SNRPA (U1 small nuclear ribonucleoprotein A) in Sus scrofa

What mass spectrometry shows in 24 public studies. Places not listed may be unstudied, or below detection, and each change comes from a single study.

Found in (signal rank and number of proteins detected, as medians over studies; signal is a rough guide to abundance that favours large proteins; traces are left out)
* peripheral blood mononuclear cells: rank 110 of 2800 (1 study)
* pancreatic ductal organoids: rank 430 of 8300 (1 study)
* muscle satellite cells: rank 450 of 2700 (1 study)
* IPEC-J2 cells: rank 400 of 2000 (1 study)
* glomerulus: rank 330 of 1400 (1 study)
* IPEC-J2 cells (Sus scrofa with Salmonella enterica): rank 480 of 2100 (1 study)
* ileum: rank 660 of 3300 (1 study)
* proximal colon: rank 870 of 3500 (1 study)
* airway leukocytes: rank 830 of 2400 (1 study)
* lung: rank 1200 of 4600 (1 study)
* cecum: rank 1100 of 3500 (1 study)
* longissimus dorsi muscle: rank 1300 of 5100 (1 study)
* lung: rank 1200 of 4200 (2 studies, 1100 to 1200)
* adenohypophysis: rank 1000 of 2600 (1 study)
* right ventricle: rank 1400 of 5000 (1 study)
* jejunum: rank 1200 of 3500 (1 study)
* duodenum: rank 1200 of 3500 (1 study)
* left atrium: rank 1600 of 5200 (1 study)
* right atrium: rank 1600 of 5200 (1 study)
* liver: rank 1700 of 5600 (1 study)
* pituitary gland: rank 1800 of 6400 (1 study)
* heart: rank 990 of 1700 (1 study)
* lung lower lobe: rank 1400 of 3200 (1 study)
* kidney: rank 1400 of 3300 (1 study)
* endometrium: rank 1800 of 5100 (1 study)
* pancreas: rank 2000 of 6500 (2 studies, 1400 to 2600)
* lung upper lobe: rank 1400 of 2900 (1 study)
* left ventricle: rank 1900 of 5000 (1 study)
* breast: rank 1300 of 2200 (1 study)
* anterior pituitary cells: rank 2600 of 6400 (1 study)
* granulosa cells: rank 2500 of 4300 (1 study)
* cerebral cortex: rank 2900 of 4600 (1 study)
* caudate nucleus: rank 3300 of 5100 (1 study)

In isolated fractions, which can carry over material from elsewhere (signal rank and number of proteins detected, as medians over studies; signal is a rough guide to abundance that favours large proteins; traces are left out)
* breast, decellularized extracellular matrix: rank 220 of 1300 (1 study)

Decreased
* 6 months vs 0 months old, large-body Lijiang pigs, in longissimus dorsi muscle of large-body Lijiang pigs: 1.7x (n=3)